GLG1 (Golgi apparatus protein 1) in Homo sapiens (entries 1 to 247 of 1237)

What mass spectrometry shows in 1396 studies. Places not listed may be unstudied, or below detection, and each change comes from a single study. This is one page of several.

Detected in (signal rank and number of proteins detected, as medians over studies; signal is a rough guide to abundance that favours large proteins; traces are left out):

  Ewing sarcoma cells  no. 8 of 7300 (1 study)
  iPSC-derived cardioids  no. 89 of 4600 (1 study)
  Ewing sarcoma xenograft tumors (Homo sapiens with Mus musculus)  no. 110 of 5600 (1 study)
  MCF7 and T47D cells  no. 140 of 7400 (1 study)
  astrocytes (Homo sapiens with Human immunodeficiency virus 1 with Severe acute respiratory syndrome coronavirus 2)  no. 120 of 5600 (1 study)
  HFFF2 cells  no. 140 of 6700 (1 study)
  iPSC-derived neuronal cells  no. 150 of 7600 (1 study)
  nasal mucosa  no. 110 of 4000 (1 study)
  astrocytes (Homo sapiens with Severe acute respiratory syndrome coronavirus 2)  no. 140 of 5600 (1 study)
  renal proximal tubular epithelial cells  no. 170 of 7500 (1 study)
  renal proximal tubular epithelial cells (Homo sapiens with BK polyomavirus)  no. 170 of 7500 (1 study)
  iPSC-derived neural cells  no. 190 of 8300 (1 study)
  iPSC-derived astrocytes (Homo sapiens with JC polyomavirus)  no. 180 of 7600 (1 study)
  HLE-B3 cells  no. 150 of 4600 (1 study)
  osteoblasts  no. 190 of 7100 (1 study)
  pericytes (Homo sapiens with Severe acute respiratory syndrome coronavirus 2)  no. 200 of 6500 (1 study)
  MRC-5 cells (Homo sapiens with Simian adenovirus Y25 with Severe acute respiratory syndrome coronavirus 2)  no. 190 of 5900 (1 study)
  mesangial cells  no. 210 of 6800 (1 study)
  N/TERT-1 keratinocytes  no. 210 of 6900 (1 study)
  A673 cells  no. 200 of 5900 (2 studies, 150 to 250)
  synovial membrane  no. 220 of 7000 (1 study)
  proximal tubular epithelial cells  no. 210 of 6400 (1 study)
  differentiated neural progenitor cells  no. 210 of 5900 (1 study)
  DKFZ-BT66 cells  no. 210 of 5700 (1 study)
  HBLAK cells  no. 140 of 2400 (1 study)
  3D bone model  no. 170 of 3300 (1 study)
  fibroblasts (Homo sapiens with Murine respirovirus)  no. 250 of 7300 (1 study)
  pleura  no. 220 of 5500 (1 study)
  pericytes (Homo sapiens with Human immunodeficiency virus 1 with Severe acute respiratory syndrome coronavirus 2)  no. 240 of 6500 (1 study)
  valve interstitial cells  no. 280 of 7600 (1 study)
  internal thoracic artery endothelial cells  no. 190 of 3000 (1 study)
  SK-N-SH cells (Homo sapiens with Severe acute respiratory syndrome coronavirus 2)  no. 250 of 4600 (1 study)
  KYSE-270 cells  no. 340 of 8300 (1 study)
  chorionic villus  no. 98 of 680 (1 study)
  placenta barrier model  no. 330 of 7000 (1 study)
  A549-hACE2 cells  no. 320 of 6700 (1 study)
  myospheres  no. 200 of 2500 (1 study)
  pancreatic duct-like organoids  no. 300 of 5200 (2 studies, 250 to 360)
  LM2 cells  no. 370 of 7400 (1 study)
  embryoid bodies  no. 370 of 7200 (1 study)
  GSC456 glioblastoma stem cells  no. 360 of 7000 (1 study)
  CHME3 cells  no. 270 of 3800 (1 study)
  kidney tubular epithelial cells  no. 430 of 9200 (1 study)
  ovarian clear cell carcinoma cells  no. 350 of 6100 (1 study)
  A549-hACE2 cells (Homo sapiens with Severe acute respiratory syndrome coronavirus 2)  no. 370 of 6700 (1 study)
  urothelial cells  no. 400 of 7500 (1 study)
  pericytes  no. 370 of 6500 (1 study)
  LS1034 cells  no. 420 of 7900 (1 study)
  urothelial cells (Homo sapiens with BK polyomavirus)  no. 420 of 7500 (1 study)
  HFF cells infected with parasites (Toxoplasma gondii with Homo sapiens)  no. 310 of 4000 (1 study)
  NCI-H1568 cells  no. 420 of 7200 (1 study)
  TEX cells  no. 400 of 6800 (1 study)
  1BR3-hTERT cells  no. 420 of 7400 (1 study)
  NALM-6 cells  no. 450 of 8100 (1 study)
  retinal pigment epithelium  no. 420 of 7100 (1 study)
  prostate cancer organoids  no. 420 of 7100 (1 study)
  giant cell tumor of bone cells  no. 420 of 7000 (1 study)
  MCF7-TR cells  no. 180 of 1300 (1 study)
  JJN-3 cells  no. 470 of 8400 (1 study)
  Hep3B2.1-7 cells  no. 420 of 6600 (1 study)
  hepatic stellate cells  no. 420 of 6400 (1 study)
  A549 cells (Homo sapiens with Human adenovirus C serotype 5)  no. 390 of 5600 (1 study)
  induced hepatocytes  no. 400 of 5900 (1 study)
  cartilage chondrocytes  no. 290 of 3100 (1 study)
  tumor pericytes  no. 400 of 5600 (1 study)
  craniopharyngioma  no. 320 of 3600 (1 study)
  OCI-Ly1 cells  no. 490 of 7900 (1 study)
  cervical squamous cell carcinoma cells  no. 440 of 6300 (1 study)
  HSMM-C3 cells  no. 360 of 4100 (1 study)
  pancreatic neuroendocrine neoplasm  no. 480 of 7000 (1 study)
  A549 cells (Homo sapiens with Simian adenovirus Y25 with Severe acute respiratory syndrome coronavirus 2)  no. 460 of 6400 (1 study)
  osteosarcoma cells  no. 490 of 7100 (1 study)
  lentoid bodies  no. 550 of 8700 (1 study)
  HK-2 cells (Homo sapiens with Severe acute respiratory syndrome coronavirus 2)  no. 390 of 4300 (1 study)
  KM12L4a cells  no. 450 of 5600 (1 study)
  iPS cells  no. 350 of 3400 (5 studies, 160 to 1200)
  fibroblasts (Homo sapiens with Human betaherpesvirus 5)  no. 530 of 6900 (1 study)
  NT2-D1 cells  no. 440 of 4800 (1 study)
  liver sinusoidal endothelial cells  no. 530 of 6800 (1 study)
  SW1710 cells  no. 320 of 2500 (1 study)
  MD55A3 cells  no. 570 of 7700 (1 study)
  chorionic villi  no. 220 of 1100 (2 studies, 96 to 340)
  Caco-2 cells (Homo sapiens with Severe acute respiratory syndrome coronavirus 2)  no. 470 of 5100 (4 studies, 110 to 1200)
  meningioma  no. 270 of 1600 (2 studies, 190 to 340)
  SEM cells  no. 600 of 8100 (1 study)
  RC-K8 cells  no. 590 of 7800 (1 study)
  HFFF-TERT fibroblasts (Homo sapiens with Human betaherpesvirus 5)  no. 560 of 7000 (2 studies, 270 to 850)
  IMR-90 cells  no. 580 of 7500 (1 study)
  Huh7 cells  no. 560 of 6900 (13 studies, middle half 490 to 940)
  SNU-423 cells  no. 570 of 6600 (1 study)
  OKF6/TERT1 cells  no. 450 of 4100 (1 study)
  A549-ACE2 cells  no. 530 of 5700 (3 studies, 370 to 1500)
  A549-ACE2 cells (Homo sapiens with Severe acute respiratory syndrome-related coronavirus)  no. 530 of 5700 (1 study)
  tumor  no. 560 of 6200 (1 study)
  HFFF-TERT fibroblasts  no. 590 of 6900 (2 studies, 420 to 760)
  foreskin fibroblasts  no. 510 of 5100 (2 studies, 310 to 720)
  luminal progenitor cells  no. 550 of 5800 (1 study)
  temporal artery  no. 470 of 4200 (1 study)
  low-grade serous ovarian cancer cells  no. 420 of 3400 (1 study)
  SNU-C5 cells (Homo sapiens with Escherichia coli)  no. 700 of 9100 (1 study)
  hTERT RPE-1 cells  no. 630 of 7100 (3 studies, 340 to 890)
  HaCaT cells (Homo sapiens with Human alphaherpesvirus 1)  no. 570 of 5800 (1 study)
  fibroblasts  no. 570 of 5700 (6 studies, 94 to 1700)
  Mast97 cells  no. 700 of 8700 (1 study)
  A549-ACE2 cells (Homo sapiens with Severe acute respiratory syndrome coronavirus 2)  no. 570 of 5700 (3 studies, 520 to 1500)
  SNU-C5 cells  no. 680 of 8000 (1 study)
  Purkinje cells  no. 440 of 3400 (1 study)
  synovial fibroblasts  no. 590 of 6000 (1 study)
  endothelial cells  no. 400 of 2700 (2 studies, 290 to 500)
  C-28/I2 cells  no. 480 of 3800 (1 study)
  embryonic stem cells  no. 650 of 7100 (6 studies, 240 to 1200)
  DKFZ-BT40 cells  no. 580 of 5600 (1 study)
  iris  no. 410 of 2800 (1 study)
  kidney tubulointerstitium  no. 660 of 6800 (1 study)
  NB1 cells  no. 740 of 8300 (2 studies, 180 to 1300)
  LS180 cells  no. 840 of 11000 (1 study)
  HFFF2 cells (Homo sapiens with Human betaherpesvirus 5)  no. 670 of 6800 (1 study)
  iPSC-derived endothelial cells  no. 680 of 6700 (1 study)
  liver endothelial cells  no. 770 of 8400 (1 study)
  OE33 cells  no. 560 of 4600 (2 studies, 430 to 700)
  neural stem cell spheroids  no. 430 of 2600 (1 study)
  iPSC-derived retinal pigment epithelium  no. 730 of 7600 (1 study)
  MEL202 R625G-DEG cells  no. 750 of 7900 (1 study)
  metastatic tumor  no. 380 of 2100 (1 study)
  Tig120 fibroblasts  no. 500 of 3500 (1 study)
  NCI-H929 cells  no. 780 of 8500 (1 study)
  paraganglioma  no. 500 of 3500 (1 study)
  COR-L24 cells  no. 780 of 8500 (1 study)
  KMS-34 cells  no. 580 of 4700 (1 study)
  iPSC-derived myoblasts  no. 640 of 5700 (1 study)
  prostate cancer cells  no. 710 of 7100 (3 studies, 400 to 2400)
  HFFF-TERT fibroblasts (Homo sapiens with Vaccinia virus)  no. 710 of 6900 (2 studies, 410 to 1000)
  blood outgrowth endothelial cells  no. 780 of 8300 (1 study)
  ARPE-19 cells  no. 690 of 6600 (2 studies, 180 to 1200)
  Huh7 cells (Homo sapiens with MERS coronavirus)  no. 710 of 6900 (1 study)
  ovarian carcinoma  no. 570 of 4400 (1 study)
  NCM460 cells  no. 320 of 1300 (1 study)
  MRC-5 cells  no. 520 of 3600 (2 studies, 160 to 880)
  TT cells  no. 780 of 8100 (1 study)
  mesenchymal stem cells  no. 610 of 4800 (4 studies, 340 to 820)
  cancer cell lines  no. 740 of 6900 (2 studies, 350 to 1100)
  brain endothelial cells  no. 820 of 8500 (1 study)
  HCT116 cells  no. 650 of 5300 (33 studies, middle half 470 to 1100)
  MAST109 cells  no. 830 of 8700 (1 study)
  Patu-T cells  no. 470 of 2800 (1 study)
  articular chondrocytes  no. 560 of 4000 (2 studies, 460 to 670)
  cerebral organoids  no. 680 of 5700 (8 studies, middle half 590 to 1600)
  induced pluripotent stem cells  no. 750 of 7000 (20 studies, middle half 430 to 1000)
  UPMD2 cells  no. 510 of 3200 (1 study)
  HUVEC  no. 720 of 6300 (6 studies, 520 to 810)
  kidney endothelial cells  no. 840 of 8500 (1 study)
  CD4+CCR6+ T cells  no. 650 of 5000 (1 study)
  aortic endothelial cells  no. 720 of 6100 (2 studies, 700 to 740)
  lung endothelial cells  no. 850 of 8500 (1 study)
  cardiac endothelial cells  no. 840 of 8400 (1 study)
  QH cells  no. 550 of 3500 (1 study)
  bone marrow stromal stem cells  no. 560 of 3700 (1 study)
  Caco-2 cells  no. 650 of 4900 (6 studies, 250 to 2200)
  iPSC-derived cardiac cells  no. 770 of 6800 (1 study)
  H4 cells  no. 660 of 5100 (1 study)
  brain microvascular endothelial cells  no. 650 of 4900 (5 studies, 590 to 1100)
  pancreatic islets  no. 640 of 4700 (3 studies, 580 to 820)
  AC16 cells (Homo sapiens with Severe acute respiratory syndrome coronavirus 2)  no. 620 of 4400 (1 study)
  epithelium overlying fibroblastic foci  no. 470 of 2500 (1 study)
  cultured cancer cells  no. 860 of 8300 (1 study)
  ReN-derived astrocytes  no. 460 of 2300 (1 study)
  enteroids  no. 750 of 6300 (1 study)
  A-498 cells  no. 690 of 5300 (2 studies, 410 to 980)
  92-1 cells  no. 510 of 2900 (1 study)
  stem cell-derived cardiomyocyte aggregates  no. 600 of 4000 (1 study)
  honeycomb cyst airway  no. 570 of 3500 (1 study)
  SGBS preadipocytes  no. 490 of 2600 (1 study)
  occipital artery  no. 620 of 4200 (1 study)
  AsPC-1 cells  no. 600 of 4000 (3 studies, 420 to 990)
  H9 embryonic stem cells  no. 650 of 4600 (1 study)
  Huh7 cells (Homo sapiens with SARS coronavirus)  no. 780 of 6500 (1 study)
  umbilical vein endothelial cells  no. 710 of 5400 (5 studies, 610 to 1200)
  gastric cancer cell lines  no. 840 of 7500 (1 study)
  OECM-1 cells  no. 790 of 6700 (1 study)
  peripheral blood AML blasts  no. 720 of 5500 (1 study)
  stem cell-derived islets  no. 670 of 4700 (1 study)
  neural stem cells  no. 900 of 8400 (2 studies, 780 to 1000)
  CD4+ CAR-T cells  no. 710 of 5100 (1 study)
  MDA-MB-468 cells  no. 740 of 5600 (5 studies, 510 to 1700)
  Huh7 cells (Homo sapiens with Severe acute respiratory syndrome coronavirus 2)  no. 770 of 5900 (2 studies, 420 to 1100)
  SCaBER cells  no. 740 of 5400 (1 study)
  skeletal muscle myotubes  no. 600 of 3400 (2 studies, 390 to 810)
  metastatic pancreatic ductal adenocarcinoma tumor  no. 860 of 7000 (1 study)
  SU.86.86 cells  no. 920 of 7900 (1 study)
  Burkitt lymphoma tumor  no. 720 of 4900 (1 study)
  induced neurons  no. 800 of 5900 (5 studies, 550 to 1600)
  iPSC-derived cortical neurons  no. 770 of 5500 (2 studies, 540 to 1000)
  iPSC-derived astrocytes  no. 870 of 6800 (4 studies, 320 to 940)
  bone marrow mesenchymal stem cells  no. 790 of 5500 (2 studies, 240 to 1300)
  bile duct  no. 730 of 4600 (1 study)
  D283 Med cells  no. 1100 of 9600 (1 study)
  SW1990 cells  no. 910 of 7000 (1 study)
  pheochromocytoma cells  no. 660 of 3600 (1 study)
  tear fluid and conjunctival cells  no. 360 of 1100 (1 study)
  coronary artery endothelial cells  no. 690 of 3900 (4 studies, 120 to 2900)
  HBEC3-KT cells  no. 750 of 4600 (1 study)
  adrenal medulla  no. 540 of 2400 (1 study)
  KCNR cells  no. 1000 of 8700 (1 study)
  tear fluid  no. 580 of 2700 (6 studies, 240 to 2000)
  293T cells (Homo sapiens with Severe acute respiratory syndrome coronavirus 2)  no. 970 of 7600 (1 study)
  astrocytes  no. 710 of 4000 (3 studies, 200 to 1600)
  hippocampal graft (Homo sapiens with Mus musculus)  no. 980 of 7600 (1 study)
  stem cell-derived cerebral organoids  no. 840 of 5600 (1 study)
  RH36 cells  no. 730 of 4300 (1 study)
  cancer-associated fibroblasts  no. 920 of 6700 (2 studies, 240 to 1600)
  BJ-5ta cells  no. 900 of 6400 (1 study)
  colon mucosa  no. 690 of 3700 (4 studies, 610 to 1100)
  KBM-7 cells  no. 980 of 7500 (1 study)
  meibomian gland carcinoma cells  no. 700 of 3800 (1 study)
  prefrontal cortex  no. 1000 of 8500 (1 study)
  SW620 cells  no. 920 of 6500 (5 studies, 410 to 1700)
  T24 cells  no. 860 of 5700 (3 studies, 410 to 1300)
  Merkel cell carcinoma xenograft tumor (Homo sapiens with Mus musculus)  no. 1200 of 11000 (1 study)
  HT-29 cells  no. 990 of 7500 (5 studies, 130 to 1400)
  left ventricle myocardium  no. 610 of 2800 (1 study)
  blood serum  no. 420 of 1300 (1 study)
  testicular peritubular cells  no. 580 of 2600 (2 studies, 280 to 880)
  kidney cortex  no. 790 of 4600 (2 studies, 780 to 800)
  placental villi (Homo sapiens with Zika virus)  no. 650 of 3200 (1 study)
  adipose-derived stem cells  no. 640 of 3100 (1 study)
  cytotrophoblast progenitor cells  no. 620 of 2900 (1 study)
  DU145 cells  no. 910 of 6200 (2 studies, 650 to 1200)
  SW48 cells  no. 670 of 3400 (1 study)
  NCI-H1650 cells  no. 680 of 3300 (1 study)
  bone marrow mesenchymal stromal cells  no. 810 of 4800 (2 studies, 580 to 1000)
  iPSC-derived neurons  no. 960 of 6800 (6 studies, 910 to 1700)
  AGS cells  no. 850 of 5300 (3 studies, 730 to 2400)
  bile  no. 530 of 2000 (2 studies, 350 to 700)
  neural progenitor cells  no. 950 of 6500 (4 studies, 610 to 1400)
  OV231 cells  no. 1000 of 7200 (1 study)
  SKM-1 cells  no. 910 of 6000 (1 study)
  naive pluripotent stem cells  no. 780 of 4300 (1 study)
  HepG2 cells  no. 910 of 5800 (21 studies, middle half 620 to 1200)
  colorectal cancer organoids  no. 940 of 6200 (3 studies, 700 to 1000)
  KM12SM cells  no. 980 of 6700 (1 study)
  intestinal epithelial cell monolayers  no. 890 of 5500 (1 study)
  PeTa cells  no. 730 of 3700 (1 study)
  peripheral blood leukemia cells  no. 910 of 5600 (3 studies, 770 to 950)
  MOLT-4 cells  no. 900 of 5600 (2 studies, 550 to 1300)
  HL-60 cells  no. 920 of 5700 (3 studies, 660 to 1600)
  RPMI-8226 cells  no. 850 of 4900 (3 studies, 420 to 2300)
  LGG275 astrocytoma cells  no. 890 of 5300 (1 study)